**Metabolites in wild-type Salmonella enterica serovar Typhimurium grown in minimal medium**

Wild-type Salmonella Typhimurium was grown in M9 minimal medium to late exponential or early stationary phase. The cells were pelleted and extracted with an acetonitrile, isopropanol and water mixture. The extracts were derivatized with methoxyamine and silylating agent and analysed by GC-TOF mass spectrometry, which detects small polar metabolites such as amino acids, sugars, organic acids and fatty acids.

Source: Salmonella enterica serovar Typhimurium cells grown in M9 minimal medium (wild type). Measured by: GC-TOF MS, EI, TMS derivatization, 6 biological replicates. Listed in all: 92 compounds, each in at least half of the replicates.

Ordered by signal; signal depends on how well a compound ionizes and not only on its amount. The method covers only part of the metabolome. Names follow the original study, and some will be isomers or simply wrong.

Valine; Alanine; Putrescine; Glutamic acid; Phosphate; Pyroglutamic acid; Stearic acid; Pyrophosphate; AMP; Mannose 6-phosphate; Proline; Glucose.
Palmitic acid; Uracil; Succinic acid; Malic acid; Aspartic acid; Uridine 5'-monophosphate; Uridine monophosphate; 2,5-Dihydroxypyrazine; 3-Phosphoglyceric acid; Threonine; Isoleucine; Lactic acid.
Hypoxanthine; Tyrosine; Glycine; Fumaric acid; Glucose 6-phosphate; Myristic acid; Glycerol 3-phosphate; Pelargonic acid; Thymine; Phosphoethanolamine; Cysteinylglycine; Hexose.
Guanine; Fructose 1,6-bisphosphate; Ribose; Ala-Ala; Fructose 6-phosphate; Lysine; Adenine; Ornithine; Serine; Glyceric acid; Phenylalanine; Heptadecanoic acid.
Glutamine; IMP; Phosphoenolpyruvic acid; N-Acetylornithine; Benzoic acid; Lauric acid; Tryptophan; Nicotinic acid; Citric acid; Inosine; Palmitoleic acid; Hexose 6-phosphate.
Glycolic acid; TMP; Spermidine; 2-Hydroxyglutaric acid; Glutathione; Pentadecanoic acid; Adenosine; UDP-glucuronic acid; Glucose 1-phosphate; Guanosine; N-Methylalanine; CMP.
Fructose 1-phosphate; Orotic acid; Oleic acid; Methionine; Nicotinamide; Urea; Thymidine; Xylulose; UDP-N-acetylglucosamine; 2-Isopropylmalic acid; Cytosine; Fructose.
Ribose 5-phosphate; N-Acetylgalactosamine; beta-Alanine; Deoxyguanosine; O-Acetylserine; 2-Oxoglutaric acid; Cysteine; 2-Hydroxyhexanoic acid.

Amino acids dominate the top of the list, led by valine, alanine and glutamic acid, together with the polyamine putrescine and inorganic phosphate. Peak areas in electron-ionization GC-MS depend on how well each compound derivatizes and fragments, so ranks between different compounds are only approximate. The pellet was spun only briefly, so some glucose and salts may come from leftover medium.